Homo sapiens ANKRD12 – Ankyrin repeat domain-containing protein 12 [Q6UB98]

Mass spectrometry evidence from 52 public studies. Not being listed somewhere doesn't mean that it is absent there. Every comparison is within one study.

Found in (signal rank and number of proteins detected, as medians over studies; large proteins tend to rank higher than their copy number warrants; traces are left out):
- chorionic villi  rank 220 of 1500 (1 study)
- OE19 cells  rank 390 of 3200 (1 study)
- testis  rank 320 of 2000 (1 study)
- decidua  rank 670 of 1900 (1 study)
- saliva  rank 660 of 1000 (1 study)
- colon organoids  rank 1700 of 6800 (1 study)
- urinary bladder  rank 880 of 1600 (1 study)
- iPSC-derived neural stem cells  rank 1000 of 1500 (1 study)
- JJN-3 cells  rank 2500 of 8400 (1 study)
- muscle-tendon tissue  rank 1800 of 3000 (1 study)
- LS180 cells  rank 4100 of 11000 (1 study)
- RC-K8 cells  rank 3600 of 7800 (1 study)
- HUVEC  rank 3600 of 6500 (1 study)
- SW480 cells  rank 4300 of 8500 (2 studies, 3900 to 4600)
- NCI-H929 cells  rank 4300 of 8500 (1 study)
- HFFF-TERT fibroblasts (Homo sapiens with human cytomegalovirus)  rank 3700 of 5800 (1 study)
- Jurkat cells  rank 4400 of 7700 (1 study)
- 1321N1 cells  rank 5900 of 11000 (1 study)
- SW620 cells  rank 5100 of 7900 (1 study)
- THP-1 macrophages  rank 4900 of 7100 (1 study)
- SK-MEL-147 cells  rank 5300 of 8000 (1 study)
- OPM-2 cells  rank 5400 of 8100 (1 study)
- OCI-Ly1 cells  rank 5400 of 7900 (1 study)
- D283 Med cells  rank 5900 of 9600 (1 study)
- SK-MEL-28 cells  rank 6600 of 11000 (1 study)
- NCI-H660 cells  rank 6300 of 9500 (1 study)
- MDA-MB-468 cells  rank 7000 of 11000 (1 study)
- HEK293 cells  rank 7200 of 11000 (1 study)

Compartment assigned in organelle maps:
- nucleus  NCI-H1568 cells, NCI-H1975 cells, NCI-H2009 cells, NCI-H727 cells, iNeurons

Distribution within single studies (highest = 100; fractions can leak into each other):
- upper aerodigestive tract cancer cell lines 100, central nervous system cancer cell lines 78, esophagus cancer cell lines 75, breast cancer cell lines 64, down to pleura cancer cell lines 34
- HCC1187 cells 100, LCC2 cells 64, HCC70 cells 61, HCC1569 cells 60, down to HCC1937 cells 50
- HCC1143 cells 100, MDA-MB-157 cells 79, HCC38 cells 65, SUM149PT cells 64, down to CAL-51 cells 49

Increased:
- late basophilic stage vs proerythroblast/early basophilic stage — FACS-sorted erythroid cells from in vitro differentiation of human CD34+ hematopoietic stem and progenitor cells — 20× (n=4)
- elesclomol with CuCl2 vs vehicle (DMSO) — human HT-1080 fibrosarcoma cells — 1.9× (n=3)
- 8 uM Bortezomib (4 h) vs untreated, senescent cells — human IMR90 lung fibroblasts — 2.1× (n=4)

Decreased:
- LPS (24 h) vs untreated — differentiated polarized monolayers of human ARPE-19 cells — 1.3× (n=3)
- EBV infection (2 days) vs uninfected — primary B cells isolated from human peripheral blood and cultured — 1.4× (n=3)
- EBV infection (4 days) vs uninfected — primary B cells isolated from human peripheral blood and cultured — 2.6× (n=3)
- EBV infection (7 days) vs uninfected — primary B cells isolated from human peripheral blood and cultured — 2.7× (n=3)
- EBV infection (14 days) vs uninfected — primary B cells isolated from human peripheral blood and cultured — 2.9× (n=3)
- EBV infection (28 days) vs uninfected — primary B cells isolated from human peripheral blood and cultured — 2.6× (n=3)
- SARS-CoV-2 infection (24 h) vs mock — human Calu-3 cells — 1.5× (n=3)
- serum starvation (0.01% FBS, 1 day) vs complete medium — proliferative early-passage human IMR90 lung fibroblasts — quantified only in untreated (n=3)
- dexamethasone plus spironolactone 10 µM vs solvent control — human MM1.S multiple myeloma cells — 2× (n=4)
- E14 (1 µM, 18 h) vs DMSO — human MM.1S multiple myeloma cells — 1.6× (n=4)
- doxycycline-induced CDS2 knockout vs DMSO vehicle — human OMM2.5 uveal melanoma cells expressing Cas9 with a doxycycline-inducible CDS2 sgRNA — 1.3× (n=3)
- 5 uM brequinar (24 h) vs DMSO — human PaTu-8988T pancreatic cancer cells — 1.3× (n=3)
- SW620 vs SW480 cells — human SW620 colorectal adenocarcinoma cells vs human SW480 colorectal adenocarcinoma cells — 1.4× (n=3)
- MVA infection (12 h) vs mock-infected (12 h) — PMA-differentiated human THP-1 macrophages — 1.4× (n=2)
- MVA infection with cytosine arabinoside (12 h) vs mock-infected (12 h) — PMA-differentiated human THP-1 macrophages — 1.4× (n=2)

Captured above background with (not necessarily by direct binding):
- Flag-Tet2CD pull-down vs empty vector pull-down — anti-FLAG pull-downs from human SW480 colon cancer cells — quantified only in SW480 Tet2CD (n=3, technical repeats)
- TurboID-Δ133p53β pull-down vs TurboID alone — streptavidin pull-downs from human U2OS Flp-In T-REx cells expressing TurboID fusions, induced with tetracycline for 24 h — quantified only in Δ133p53β (n=3)

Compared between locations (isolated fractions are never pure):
- nucleus vs cytosol, resting cells — Homo sapiens CD4+ T cells — 9.1× higher (n=3)

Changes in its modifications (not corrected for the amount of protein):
- K33 acetylation (Q6UB98): KANSL2 knockout vs wild type — human JJN3 multiple myeloma cells — 1.9× lower (n=4)
- S1143 phosphorylation (Q6UB98): 30 min anti-IgM stimulation vs unstimulated, both with DMSO solvent — human BL-2 Burkitt lymphoma cells — 1.8× higher (n=2)
- S1143 phosphorylation (Q6UB98): Prostetin (250 nM, 1 h) vs DMSO, both stimulated with bFGF — human D425 medulloblastoma cells — 1.7× lower (n=3)
- S1189 phosphorylation (Q6UB98): DYRK1B-SFB overexpression (doxycycline, 36 h) vs DYRK1B control line — human RPE1 epithelial cells — 1.6× lower (n=2)
- S1290 phosphorylation (Q6UB98): brigatinib (2.5 µM, 24 h) vs untreated — human OVCAR-8 ovarian cancer cells — 1.6× lower (n=3)
- S1311 phosphorylation (Q6UB98): 10% serum (10 min) vs untreated — human BT-474 cells — 11× higher (n=4)
- S1311 phosphorylation (Q6UB98): z-VAD-FMK added to carfilzomib vs carfilzomib alone — human MM.1S multiple myeloma cells — 2.3× higher (n=3)
- S1372 phosphorylation (Q6UB98): 10% serum (10 min) vs untreated — human DLD-1 cells — 15× lower (n=4)
- S1401 phosphorylation (Q6UB98): SCF (8 min) vs untreated — human skin-derived mast cells cultured from skin — quantified only in SCF 8 min (n=3)
- S1401 phosphorylation (Q6UB98): SCF (30 min) vs untreated — human skin-derived mast cells cultured from skin — quantified only in SCF 30 min (n=3)
- S1401 phosphorylation (Q6UB98): SCF (8 min) vs untreated — human skin-derived mast cells cultured from foreskin tissue — quantified only in SCF 8 min (n=3)
- S1401 phosphorylation (Q6UB98): SCF (30 min) vs untreated — human skin-derived mast cells cultured from foreskin tissue — quantified only in SCF 30 min (n=3)
- S149 phosphorylation (Q6UB98): CT45 siRNA vs control siRNA, untreated — human 59M ovarian cancer cells — 1.7× lower (n=4)
- S149 phosphorylation (Q6UB98): MRTX1257 (24 h) vs DMSO — human NCI-H358 lung cancer cells — 1.6× higher (n=4)
- S149 phosphorylation (Q6UB98): DYRK1A(WT)-SFB overexpression vs parental — human RPE-1 retinal pigment epithelial cells — 2.7× lower (n=4)
- S149 phosphorylation (Q6UB98): kinase-dead DYRK1A(K188R)-SFB vs wild-type DYRK1A-SFB overexpression — human RPE-1 retinal pigment epithelial cells — 1.8× higher (n=4)
- S149 phosphorylation (Q6UB98): 2 µM rosiglitazone vs solvent control — differentiated human SGBS adipocytes at day 12 — 1.8× lower (n=4)
- S149 phosphorylation (Q6UB98): differentiated adipocytes (solvent) vs preadipocytes — differentiated human SGBS adipocytes at day 12 vs human SGBS preadipocytes — quantified only in solvent (n=4)
- S149 phosphorylation (Q6UB98): SCF (30 min) vs untreated — human skin-derived mast cells cultured from skin — 2.5× lower (n=3)
- S149 phosphorylation (Q6UB98): SCF (30 min) vs untreated — human skin-derived mast cells cultured from foreskin tissue — 2.5× lower (n=3)
- S1573 phosphorylation (Q6UB98): 30 min anti-IgM stimulation vs unstimulated, both with DMSO solvent — human BL-2 Burkitt lymphoma cells — 1.7× higher (n=2)
- S1766 phosphorylation (Q6UB98): 8 days vs 0 min of differentiation — human pluripotent stem cells differentiating into cerebral organoids — 2.1× higher (n=4)
- S526 phosphorylation (Q6UB98): 10% serum (10 min) vs untreated — human cardiac myocytes (HCM) in culture — 2.2× higher (n=4)
- S543 phosphorylation (Q6UB98): 10% serum (10 min) vs untreated — human DLD-1 cells — 3.5× lower (n=4)
- S543 phosphorylation (Q6UB98): lapatinib (24 h) vs DMSO — human OE19 oesophageal adenocarcinoma cells — 1.6× higher (n=3)